# Rpe Ribulose-phosphate 3-epimerase, Drosophila melanogaster [Q95RV5]

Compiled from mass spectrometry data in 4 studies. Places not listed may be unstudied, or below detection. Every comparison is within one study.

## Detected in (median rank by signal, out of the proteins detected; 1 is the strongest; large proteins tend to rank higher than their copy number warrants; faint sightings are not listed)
larva; #1500 of 5100 (2 studies, 1200 to 1800)
head; #1800 of 5100 (2 studies, 1700 to 1900)
prepupa; #2100 of 6900 (1 study)